== Cell surface proteome of unstimulated primary human CD4+ T cells ==

Blood CD4+ T cells from healthy donors were cultured overnight without stimulation in medium containing human serum. Sugar groups on cell surface glycoproteins were oxidised and tagged with biotin on intact cells, then captured on streptavidin after lysis, so the list is enriched for plasma membrane proteins but not purified to them. These cells served as the unstimulated reference for a study of how type I interferon reshapes the cell surface.

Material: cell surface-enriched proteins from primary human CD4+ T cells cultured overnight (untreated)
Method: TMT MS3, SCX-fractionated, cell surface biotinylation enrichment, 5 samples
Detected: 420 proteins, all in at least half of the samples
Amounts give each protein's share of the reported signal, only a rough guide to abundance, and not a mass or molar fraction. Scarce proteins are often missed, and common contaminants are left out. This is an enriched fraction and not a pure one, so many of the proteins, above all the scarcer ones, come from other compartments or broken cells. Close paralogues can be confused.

symbol,name,amount (%),seen_in
PTPRC,Receptor-type tyrosine-protein phosphatase C,8.1,5/5
FLNA,Filamin-A,2,5/5
CD44,CD44 antigen,1.8,5/5
ANXA2,Annexin A2,1.5,5/5
VIM,Vimentin,1.4,5/5
ITGB1,Integrin beta-1,1.3,5/5
ITGAL,Integrin alpha-L,1.2,5/5
CD5,T-cell surface glycoprotein CD5,1.2,5/5
MYH9,Myosin-9,1.2,5/5
ICAM3,Intercellular adhesion molecule 3,1.1,5/5
GAPDH,Glyceraldehyde-3-phosphate dehydrogenase,1.1,5/5
CD2,T-cell surface antigen CD2,1,5/5
SPN,Leukosialin,1,5/5
HLA-A,"HLA class I histocompatibility antigen, A alpha chain",0.94,5/5
ITGB2,Integrin beta-2,0.87,5/5
CD4,T-cell surface glycoprotein CD4,0.85,5/5
AHNAK,Neuroblast differentiation-associated protein AHNAK,0.81,5/5
HSPA5,Endoplasmic reticulum chaperone BiP,0.76,5/5
DPP4,Dipeptidyl peptidase 4,0.76,5/5
TPM1,Tropomyosin alpha-1 chain,0.73,5/5
SEMA4D,Semaphorin-4D,0.73,5/5
ITGA6,Integrin alpha-6,0.73,5/5
EEF1A1P5,Putative elongation factor 1-alpha-like 3,0.72,5/5
CFL1,Cofilin-1,0.68,5/5
SLC44A2,Choline transporter-like protein 2,0.64,5/5
H2BC18,Histone H2B type 2-F,0.61,5/5
TLN1,Talin-1,0.61,5/5
SIT1,Signaling threshold-regulating transmembrane adapter 1,0.57,5/5
H3C1,Histone H3.1,0.55,5/5
HSP90B1,Endoplasmin,0.54,5/5
GNAI2,Guanine nucleotide-binding protein G(i) subunit alpha-2,0.54,5/5
SELPLG,P-selectin glycoprotein ligand 1,0.54,5/5
ANXA6,Annexin A6,0.52,5/5
CD47,Leukocyte surface antigen CD47,0.52,5/5
LMNA,Prelamin-A/C,0.51,5/5
CD28,T-cell-specific surface glycoprotein CD28,0.49,5/5
CD46,Membrane cofactor protein,0.49,5/5
NHERF1,Na(+)/H(+) exchange regulatory cofactor NHE-RF1,0.48,5/5
ACTB,"Actin, cytoplasmic 1",0.48,5/5
JUP,Junction plakoglobin,0.48,5/5
CD101,Immunoglobulin superfamily member 2,0.47,5/5
P4HB,Protein disulfide-isomerase,0.46,5/5
EPB41,Protein 4.1,0.45,5/5
ICAM2,Intercellular adhesion molecule 2,0.45,5/5
CALD1,Caldesmon,0.44,5/5
SLAMF6,SLAM family member 6,0.43,5/5
NPTN,Neuroplastin,0.43,5/5
CD6,T-cell differentiation antigen CD6,0.43,5/5
SELL,L-selectin,0.43,5/5
ACTN1,Alpha-actinin-1,0.42,5/5
CD3D,T-cell surface glycoprotein CD3 delta chain,0.42,5/5
ITGA4,Integrin alpha-4,0.41,5/5
LCK,Tyrosine-protein kinase Lck,0.41,5/5
HLA-C,"HLA class I histocompatibility antigen, C alpha chain",0.4,5/5
ENO1,Alpha-enolase,0.38,5/5
SLC4A1,Band 3 anion transport protein,0.38,5/5
PDIA3,Protein disulfide-isomerase A3,0.37,5/5
PKM,Pyruvate kinase PKM,0.37,5/5
PON1,Serum paraoxonase/arylesterase 1,0.37,5/5
ATP1A1,Sodium/potassium-transporting ATPase subunit alpha-1,0.36,5/5
CALR,Calreticulin,0.35,5/5
NPM1,Nucleophosmin,0.35,5/5
PRDX1,Peroxiredoxin-1,0.34,5/5
HPR,Haptoglobin-related protein,0.34,5/5
LGALS1,Galectin-1,0.33,5/5
HNRNPM,Heterogeneous nuclear ribonucleoprotein M,0.33,5/5
FN1,Fibronectin,0.33,5/5
ACTN4,Alpha-actinin-4,0.32,5/5
TUBA1B,Tubulin alpha-1B chain,0.31,5/5
TPM2,Tropomyosin beta chain,0.3,5/5
TUBB4B,Tubulin beta-4B chain,0.3,5/5
TAGLN,Transgelin,0.3,5/5
APOD,Apolipoprotein D,0.3,5/5
UBC,Polyubiquitin-C,0.3,5/5
SERPINH1,Serpin H1,0.3,5/5
HSPA8,Heat shock cognate 71 kDa protein,0.3,5/5
SLC4A7,Sodium bicarbonate cotransporter 3,0.29,5/5
JAK1,Tyrosine-protein kinase JAK1,0.29,5/5
H4C1,Histone H4,0.29,5/5
SLC4A2,Anion exchange protein 2,0.29,5/5
SLC25A5,ADP/ATP translocase 2,0.29,5/5
CAV1,Caveolin-1,0.29,5/5
CD48,CD48 antigen,0.28,5/5
LY75,Lymphocyte antigen 75,0.28,5/5
ANXA1,Annexin A1,0.28,5/5
EEF2,Elongation factor 2,0.28,5/5
BSG,Basigin,0.28,5/5
ANXA5,Annexin A5,0.27,5/5
PLEC,Plectin,0.27,5/5
ATP1B3,Sodium/potassium-transporting ATPase subunit beta-3,0.27,5/5
THBS1,Thrombospondin-1,0.27,5/5
CD3G,T-cell surface glycoprotein CD3 gamma chain,0.27,5/5
APCS,Serum amyloid P-component,0.27,5/5
IGSF8,Immunoglobulin superfamily member 8,0.27,5/5
GGT1,Glutathione hydrolase 1 proenzyme,0.26,5/5
LUC7L2,Putative RNA-binding protein Luc7-like 2,0.26,5/5
PECAM1,Platelet endothelial cell adhesion molecule,0.25,5/5
FLNC,Filamin-C,0.25,5/5
QSOX1,Sulfhydryl oxidase 1,0.24,5/5
HMGB1,High mobility group protein B1,0.24,5/5
LGALS7,Galectin-7,0.24,5/5
H1-3,Histone H1.3,0.24,5/5
ANO6,Anoctamin-6,0.24,5/5
CORO1A,Coronin-1A,0.23,5/5
RAB35,Ras-related protein Rab-35,0.22,5/5
HSPD1,"60 kDa heat shock protein, mitochondrial",0.22,5/5
TPM4,Tropomyosin alpha-4 chain,0.22,5/5
SLC25A3,Solute carrier family 25 member 3,0.21,5/5
H1-5,Histone H1.5,0.21,5/5
HNRNPU,Heterogeneous nuclear ribonucleoprotein U,0.21,5/5
HLA-F,"HLA class I histocompatibility antigen, alpha chain F",0.21,5/5
SFN,14-3-3 protein sigma,0.2,5/5
ZAP70,Tyrosine-protein kinase ZAP-70,0.2,5/5
RAC1,Ras-related C3 botulinum toxin substrate 1,0.2,5/5
ALDOA,Fructose-bisphosphate aldolase A,0.2,5/5
FABP5,Fatty acid-binding protein 5,0.2,5/5
RPS9,Small ribosomal subunit protein uS4,0.19,5/5
RPL3,Large ribosomal subunit protein uL3,0.18,5/5
GSN,Gelsolin,0.18,5/5
RPS16,Small ribosomal subunit protein uS9,0.18,5/5
TRPV2,Transient receptor potential cation channel subfamily V member 2,0.18,5/5
RPS10,Small ribosomal subunit protein eS10,0.18,5/5
PFN1,Profilin-1,0.18,5/5
RHOG,Rho-related GTP-binding protein RhoG,0.18,5/5
SLC2A3,"Solute carrier family 2, facilitated glucose transporter member 3",0.17,5/5
NEXN,Nexilin,0.17,5/5
GPR183,G-protein coupled receptor 183,0.17,5/5
MYO1G,Unconventional myosin-Ig,0.16,5/5
RPL13A,Large ribosomal subunit protein uL13,0.16,5/5
RPS7,Small ribosomal subunit protein eS7,0.16,5/5
TPI1,Triosephosphate isomerase,0.16,5/5
MDH2,"Malate dehydrogenase, mitochondrial",0.16,5/5
CKAP4,Cytoskeleton-associated protein 4,0.16,5/5
CAVIN1,Caveolae-associated protein 1,0.16,5/5
C1R,Complement C1r subcomponent,0.16,5/5
CANX,Calnexin,0.16,5/5
MYH10,Myosin-10,0.16,5/5
HNRNPA3,Heterogeneous nuclear ribonucleoprotein A3,0.16,5/5
SLC3A2,Amino acid transporter heavy chain SLC3A2,0.16,5/5
YWHAE,14-3-3 protein epsilon,0.15,5/5
YWHAZ,14-3-3 protein zeta/delta,0.15,5/5
TRBV12-3,T cell receptor beta variable 12-3,0.15,5/5
ITGA5,Integrin alpha-5,0.15,5/5
MSN,Moesin,0.15,5/5
ATP1B1,Sodium/potassium-transporting ATPase subunit beta-1,0.15,5/5
S100A6,Protein S100-A6,0.15,5/5
PRKCSH,Glucosidase 2 subunit beta,0.15,5/5
BTN3A3,Butyrophilin subfamily 3 member A3,0.15,5/5
RPS3A,Small ribosomal subunit protein eS1,0.14,5/5
PRKCB,Protein kinase C beta type,0.14,5/5
CD37,Leukocyte antigen CD37,0.14,5/5
HSP90AA1,Heat shock protein HSP 90-alpha,0.14,5/5
AGT,Angiotensinogen,0.14,5/5
DOCK8,Dedicator of cytokinesis protein 8,0.14,5/5
HSP90AB1,Heat shock protein HSP 90-beta,0.14,5/5
DEF6,Differentially expressed in FDCP 6 homolog,0.14,5/5
H2BC20P,Putative histone H2B type 2-C,0.14,5/5
PLXNA1,Plexin-A1,0.13,5/5
ATP5F1A,"ATP synthase F(1) complex subunit alpha, mitochondrial",0.13,5/5
COL6A3,Collagen alpha-3(VI) chain,0.13,5/5
SLC12A6,Solute carrier family 12 member 6,0.13,5/5
CALU,Calumenin,0.13,5/5
PTMS,Parathymosin,0.13,5/5
H2AC18,Histone H2A type 2-A,0.13,5/5
RPL5,Large ribosomal subunit protein uL18,0.13,5/5
RPL12,Large ribosomal subunit protein uL11,0.12,5/5
CFH,Complement factor H,0.12,5/5
PRKCA,Protein kinase C alpha type,0.12,5/5
KLKB1,Plasma kallikrein,0.12,5/5
NCL,Nucleolin,0.12,5/5
PROS1,Vitamin K-dependent protein S,0.12,5/5
CP,Ceruloplasmin,0.12,5/5
VCL,Vinculin,0.12,5/5
DOCK2,Dedicator of cytokinesis protein 2,0.12,5/5
C4A,Complement C4-A,0.12,5/5
F11R,Junctional adhesion molecule A,0.12,5/5
KLRB1,Killer cell lectin-like receptor subfamily B member 1,0.12,5/5
GLG1,Golgi apparatus protein 1,0.11,5/5
HSPA1B,Heat shock 70 kDa protein 1B,0.11,5/5
HLA-B,"HLA class I histocompatibility antigen, B alpha chain",0.11,5/5
GNB2,Guanine nucleotide-binding protein G(I)/G(S)/G(T) subunit beta-2,0.11,5/5
ABCC1,Multidrug resistance-associated protein 1,0.11,5/5
LDHA,L-lactate dehydrogenase A chain,0.11,5/5
CD14,Monocyte differentiation antigen CD14,0.11,5/5
FMNL1,Formin-like protein 1,0.11,5/5
GATD3,"Glutamine amidotransferase-like class 1 domain-containing protein 3, mitochondrial",0.11,5/5
RPL32,Large ribosomal subunit protein eL32,0.11,5/5
SLC7A5,Large neutral amino acids transporter small subunit 1,0.11,5/5
DOCK10,Dedicator of cytokinesis protein 10,0.11,5/5
COL1A1,Collagen alpha-1(I) chain,0.11,5/5
C1S,Complement C1s subcomponent,0.11,5/5
APOF,Apolipoprotein F,0.11,5/5
RPS8,Small ribosomal subunit protein eS8,0.11,5/5
TRAV29DV5,T cell receptor alpha variable 29/delta variable 5,0.11,5/5
RPN1,Dolichyl-diphosphooligosaccharide--protein glycosyltransferase subunit 1,0.1,5/5
RPS3,Small ribosomal subunit protein uS3,0.1,5/5
EVI2B,Protein EVI2B,0.1,5/5
CEMIP2,Cell surface hyaluronidase CEMIP2,0.1,5/5
CD226,CD226 antigen,0.1,5/5
CD99,CD99 antigen,0.1,5/5
ARG1,Arginase-1,0.1,5/5
RPL8,Large ribosomal subunit protein uL2,0.099,5/5
PGLYRP2,N-acetylmuramoyl-L-alanine amidase,0.099,5/5
RPL11,Large ribosomal subunit protein uL5,0.095,5/5
SERPING1,Plasma protease C1 inhibitor,0.093,5/5
NONO,Non-POU domain-containing octamer-binding protein,0.09,5/5
TMC8,Transmembrane channel-like protein 8,0.089,5/5
EVI2A,Protein EVI2A,0.089,5/5
ARGLU1,Arginine and glutamate-rich protein 1,0.089,5/5
LYZ,Lysozyme C,0.089,5/5
HSPA9,"Stress-70 protein, mitochondrial",0.089,5/5
PPIB,Peptidyl-prolyl cis-trans isomerase B,0.088,5/5
FHL1,Four and a half LIM domains protein 1,0.087,5/5
RPL23A,Large ribosomal subunit protein uL23,0.087,5/5
IL2RG,Cytokine receptor common subunit gamma,0.087,5/5
B2M,Beta-2-microglobulin,0.086,5/5
STK10,Serine/threonine-protein kinase 10,0.086,5/5
PTPRA,Receptor-type tyrosine-protein phosphatase alpha,0.086,5/5
GNAS,Guanine nucleotide-binding protein G(s) subunit alpha isoforms XLas,0.085,5/5
DOCK11,Dedicator of cytokinesis protein 11,0.085,5/5
LBP,Lipopolysaccharide-binding protein,0.083,5/5
LCP1,Plastin-2,0.082,5/5
PTPRJ,Receptor-type tyrosine-protein phosphatase eta,0.082,5/5
RPL21,Large ribosomal subunit protein eL21,0.081,5/5
RAP1A,Ras-related protein Rap-1A,0.081,5/5
GYPC,Glycophorin-C,0.08,5/5
NNT,"NAD(P) transhydrogenase, mitochondrial",0.08,5/5
ITGA3,Integrin alpha-3,0.079,5/5
TPM3,Tropomyosin alpha-3 chain,0.078,5/5
RPS6,Small ribosomal subunit protein eS6,0.078,5/5
ANXA11,Annexin A11,0.077,5/5
LRRC59,Leucine-rich repeat-containing protein 59,0.076,5/5
CYFIP2,Cytoplasmic FMR1-interacting protein 2,0.075,5/5
FAS,Tumor necrosis factor receptor superfamily member 6,0.074,5/5
RPL7A,Large ribosomal subunit protein eL8,0.074,5/5
GPA33,Cell surface A33 antigen,0.073,5/5
HSPB1,Heat shock protein beta-1,0.073,5/5
ADAM10,Disintegrin and metalloproteinase domain-containing protein 10,0.072,5/5
TFRC,Transferrin receptor protein 1,0.072,5/5
RPS23,Small ribosomal subunit protein uS12,0.072,5/5
RPLP2,Large ribosomal subunit protein P2,0.072,5/5
SLAMF1,Signaling lymphocytic activation molecule,0.071,5/5
CNN1,Calponin-1,0.07,5/5
TNC,Tenascin,0.07,5/5
ARHGAP45,Rho GTPase-activating protein 45,0.07,5/5
PTPRCAP,Protein tyrosine phosphatase receptor type C-associated protein,0.069,5/5
FCMR,Immunoglobulin mu Fc receptor,0.068,5/5
ARL6IP4,ADP-ribosylation factor-like protein 6-interacting protein 4,0.068,5/5
LAMP1,Lysosome-associated membrane glycoprotein 1,0.068,5/5
CAPZB,F-actin-capping protein subunit beta,0.067,5/5
CETP,Cholesteryl ester transfer protein,0.067,5/5
RPL6,Large ribosomal subunit protein eL6,0.067,5/5
IGLL5,Immunoglobulin lambda-like polypeptide 5,0.067,5/5
SQOR,"Sulfide:quinone oxidoreductase, mitochondrial",0.066,5/5
ERBIN,Erbin,0.066,5/5
RPL34,Large ribosomal subunit protein eL34,0.066,5/5
CTSB,Cathepsin B,0.066,5/5
ITGB7,Integrin beta-7,0.065,5/5
HMGN2,Non-histone chromosomal protein HMG-17,0.064,5/5
CNNM3,Metal transporter CNNM3,0.064,5/5
SERPINA10,Protein Z-dependent protease inhibitor,0.064,5/5
TUFM,"Elongation factor Tu, mitochondrial",0.064,5/5
ACE,Angiotensin-converting enzyme,0.063,5/5
HNRNPK,Heterogeneous nuclear ribonucleoprotein K,0.063,5/5
PGK1,Phosphoglycerate kinase 1,0.063,5/5
ITGA2B,Integrin alpha-IIb,0.062,5/5
ABCC3,ATP-binding cassette sub-family C member 3,0.062,5/5
TPT1,Translationally-controlled tumor protein,0.061,5/5
AFM,Afamin,0.061,5/5
ICAM1,Intercellular adhesion molecule 1,0.06,5/5
CYRIB,CYFIP-related Rac1 interactor B,0.06,5/5
MARCKS,Myristoylated alanine-rich C-kinase substrate,0.06,5/5
RPL31,Large ribosomal subunit protein eL31,0.059,5/5
CNN2,Calponin-2,0.059,5/5
EEF1B2,Elongation factor 1-beta,0.059,5/5
P0CG05,,0.058,5/5
PSAP,Prosaposin,0.057,5/5
GSTP1,Glutathione S-transferase P,0.056,5/5
ATP2B1,Plasma membrane calcium-transporting ATPase 1,0.055,5/5
PKP1,Plakophilin-1,0.054,5/5
SIRPA,Tyrosine-protein phosphatase non-receptor type substrate 1,0.054,5/5
GNA13,Guanine nucleotide-binding protein subunit alpha-13,0.054,5/5
RPL13,Large ribosomal subunit protein eL13,0.054,5/5
EPHA1,Ephrin type-A receptor 1,0.054,5/5
TGFBR2,TGF-beta receptor type-2,0.054,5/5
YWHAB,14-3-3 protein beta/alpha,0.054,5/5
CYTH1,Cytohesin-1,0.053,5/5
CD84,SLAM family member 5,0.052,5/5
SIGIRR,Single Ig IL-1-related receptor,0.052,5/5
RASA3,Ras GTPase-activating protein 3,0.052,5/5
RPS11,Small ribosomal subunit protein uS17,0.052,5/5
PDIA4,Protein disulfide-isomerase A4,0.051,5/5
BTN3A2,Butyrophilin subfamily 3 member A2,0.051,5/5
RAC2,Ras-related C3 botulinum toxin substrate 2,0.051,5/5
EEF1G,Elongation factor 1-gamma,0.051,5/5
CLIC1,Chloride intracellular channel protein 1,0.051,5/5
SAMHD1,Deoxynucleoside triphosphate triphosphohydrolase SAMHD1,0.051,5/5
CAP1,Adenylyl cyclase-associated protein 1,0.049,5/5
SRSF3,Serine/arginine-rich splicing factor 3,0.049,5/5
HNRNPD,Heterogeneous nuclear ribonucleoprotein D0,0.049,5/5
TMC6,Transmembrane channel-like protein 6,0.049,5/5
COL1A2,Collagen alpha-2(I) chain,0.048,5/5
TRAV8-4,T cell receptor alpha variable 8-4,0.048,5/5
SLC12A7,Solute carrier family 12 member 7,0.048,5/5
RBM39,RNA-binding protein 39,0.048,5/5
MYL6,Myosin light polypeptide 6,0.046,5/5
TUBB,Tubulin beta chain,0.046,5/5
IL7R,Interleukin-7 receptor subunit alpha,0.046,5/5
CSRP1,Cysteine and glycine-rich protein 1,0.046,5/5
BPIFB1,BPI fold-containing family B member 1,0.046,5/5
IL17RA,Interleukin-17 receptor A,0.046,5/5
ABCB1,ATP-dependent translocase ABCB1,0.046,5/5
HADHA,"Trifunctional enzyme subunit alpha, mitochondrial",0.046,5/5
TXN,Thioredoxin,0.045,5/5
S100A4,Protein S100-A4,0.045,5/5
PCCB,"Propionyl-CoA carboxylase beta chain, mitochondrial",0.045,5/5
RPL27A,Large ribosomal subunit protein uL15,0.045,5/5
RPLP0,Large ribosomal subunit protein uL10,0.045,5/5
WDR1,WD repeat-containing protein 1,0.045,5/5
ATP2B4,Plasma membrane calcium-transporting ATPase 4,0.044,5/5
COL6A1,Collagen alpha-1(VI) chain,0.044,5/5
ANPEP,Aminopeptidase N,0.044,5/5
IL16,Pro-interleukin-16,0.044,5/5
ADGRE5,Adhesion G protein-coupled receptor E5,0.044,5/5
RAB5C,Ras-related protein Rab-5C,0.043,5/5
SLC25A20,Mitochondrial carnitine/acylcarnitine carrier protein,0.043,5/5
COX5A,"Cytochrome c oxidase subunit 5A, mitochondrial",0.042,5/5
TKT,Transketolase,0.042,5/5
CDC42,Cell division control protein 42 homolog,0.042,5/5
RPS2,Small ribosomal subunit protein uS5,0.041,5/5
RPL10A,Large ribosomal subunit protein uL1,0.041,5/5
PRDX2,Peroxiredoxin-2,0.041,5/5
GSDMA,Gasdermin-A,0.041,5/5
ORAI1,Calcium release-activated calcium channel protein 1,0.041,5/5
ECE1,Endothelin-converting enzyme 1,0.04,5/5
RPS12,Small ribosomal subunit protein eS12,0.039,5/5
RFTN1,Raftlin,0.039,5/5
RPL4,Large ribosomal subunit protein uL4,0.038,5/5
LASP1,LIM and SH3 domain protein 1,0.038,5/5
KRT18,"Keratin, type I cytoskeletal 18",0.038,5/5
IQGAP1,Ras GTPase-activating-like protein IQGAP1,0.038,5/5
RPL18A,Large ribosomal subunit protein eL20,0.038,5/5
LNPEP,Leucyl-cystinyl aminopeptidase,0.038,5/5
PPIA,Peptidyl-prolyl cis-trans isomerase A,0.038,5/5
CD55,Complement decay-accelerating factor,0.037,5/5
WASF2,Actin-binding protein WASF2,0.037,5/5
TRAC,T cell receptor alpha chain constant,0.037,5/5
NME2,Nucleoside diphosphate kinase B,0.037,5/5
DGKA,Diacylglycerol kinase alpha,0.036,5/5
MYH11,Myosin-11,0.036,5/5
ENO2,Gamma-enolase,0.036,5/5
FYN,Tyrosine-protein kinase Fyn,0.036,5/5
ITGA1,Integrin alpha-1,0.036,5/5
SEPTIN6,Septin-6,0.036,5/5
TUBA4A,Tubulin alpha-4A chain,0.036,5/5
BTN3A1,Butyrophilin subfamily 3 member A1,0.036,5/5
STXBP3,Syntaxin-binding protein 3,0.035,5/5
PCBP4,Poly(rC)-binding protein 4,0.035,5/5
NCSTN,Nicastrin,0.034,5/5
RRBP1,Ribosome-binding protein 1,0.034,5/5
ANTXR2,Anthrax toxin receptor 2,0.034,5/5
FLNB,Filamin-B,0.034,5/5
H1-4,Histone H1.4,0.034,5/5
ALCAM,CD166 antigen,0.033,5/5
ORM2,Alpha-1-acid glycoprotein 2,0.032,5/5
FLOT2,Flotillin-2,0.032,5/5
C16orf54,Transmembrane protein C16orf54,0.031,5/5
GIMAP5,GTPase IMAP family member 5,0.031,5/5
MACROH2A1,Core histone macro-H2A.1,0.031,5/5
HNRNPA2B1,Heterogeneous nuclear ribonucleoproteins A2/B1,0.03,5/5
CAPN1,Calpain-1 catalytic subunit,0.03,5/5
SELENOP,Selenoprotein P,0.03,5/5
EMB,Embigin,0.029,5/5
RPL7,Large ribosomal subunit protein uL30,0.029,5/5
SLC9A1,Sodium/hydrogen exchanger 1,0.029,5/5
TUBB6,Tubulin beta-6 chain,0.029,5/5
GLIPR2,Golgi-associated plant pathogenesis-related protein 1,0.029,5/5
ATP2A2,Sarcoplasmic/endoplasmic reticulum calcium ATPase 2,0.028,5/5
HADHB,"Trifunctional enzyme subunit beta, mitochondrial",0.028,5/5
PEBP1,Phosphatidylethanolamine-binding protein 1,0.028,5/5
TMPO,"Lamina-associated polypeptide 2, isoforms beta/gamma",0.027,5/5
CD59,CD59 glycoprotein,0.027,5/5
ADAM17,Disintegrin and metalloproteinase domain-containing protein 17,0.027,5/5
CNP,"2',3'-cyclic-nucleotide 3'-phosphodiesterase",0.026,5/5
ZC3HAV1,Zinc finger CCCH-type antiviral protein 1,0.026,5/5
FYB1,FYN-binding protein 1,0.026,5/5
HSPE1,"10 kDa heat shock protein, mitochondrial",0.026,5/5
IGFLR1,IGF-like family receptor 1,0.026,5/5
CCT7,T-complex protein 1 subunit eta,0.026,5/5
CRTAP,Cartilage-associated protein,0.025,5/5
TCP1,T-complex protein 1 subunit alpha,0.025,5/5
PCYOX1,Prenylcysteine oxidase 1,0.024,5/5
STT3A,Dolichyl-diphosphooligosaccharide--protein glycosyltransferase subunit STT3A,0.024,5/5
EPHB6,Ephrin type-B receptor 6,0.023,5/5
ISG15,Ubiquitin-like protein ISG15,0.023,5/5
IL27RA,Interleukin-27 receptor subunit alpha,0.022,5/5
TXNDC5,Thioredoxin domain-containing protein 5,0.022,5/5
A1BG,Alpha-1B-glycoprotein,0.022,5/5
NCKAP1L,Nck-associated protein 1-like,0.022,5/5
CD38,ADP-ribosyl cyclase/cyclic ADP-ribose hydrolase 1,0.022,5/5
KCNA3,Potassium voltage-gated channel subfamily A member 3,0.022,5/5
SLC2A1,"Solute carrier family 2, facilitated glucose transporter member 1",0.022,5/5
RPL38,Large ribosomal subunit protein eL38,0.022,5/5
RPL28,Large ribosomal subunit protein eL28,0.022,5/5
CSK,Tyrosine-protein kinase CSK,0.022,5/5
TMIGD2,Transmembrane and immunoglobulin domain-containing protein 2,0.021,5/5
TAGLN2,Transgelin-2,0.021,5/5
RACK1,Small ribosomal subunit protein RACK1,0.021,5/5
RPS5,Small ribosomal subunit protein uS7,0.021,5/5
SPTAN1,"Spectrin alpha chain, non-erythrocytic 1",0.021,5/5
UBA1,Ubiquitin-like modifier-activating enzyme 1,0.021,5/5
VDAC2,Non-selective voltage-gated ion channel VDAC2,0.018,5/5
RAB8B,Ras-related protein Rab-8B,0.018,5/5
GPR171,G-protein coupled receptor 171,0.017,5/5
TGOLN2,Trans-Golgi network integral membrane protein 2,0.016,5/5
IL1RAP,Interleukin-1 receptor accessory protein,0.016,5/5
CAND1,Cullin-associated NEDD8-dissociated protein 1,0.016,5/5
FAM133B,Protein FAM133B,0.015,5/5
M6PR,Cation-dependent mannose-6-phosphate receptor,0.0091,4/5
H1-2,Histone H1.2,0.0082,5/5

The pan-leukocyte phosphatase CD45 (PTPRC) leads the list, and the T cell markers CD5, CD2, CD4, CD28 and the adapter SIT1 rank high, as do the leukocyte integrin LFA-1 (ITGAL, ITGB2) and ICAM3. Cytoskeletal and intracellular proteins such as filamin, vimentin, GAPDH and histones are also captured, which is typical of streptavidin enrichment from whole lysates. Serum proteins such as complement components (C3, C4B, C4BPA, CFB), clusterin and apolipoprotein E also rank high, likely carried over from the human serum in the culture medium, and the epithelial protein desmoplakin ranks above the T cell markers, pointing to some contamination. T cell receptor variable segments appear at low levels because each donor carries many different clonotypes.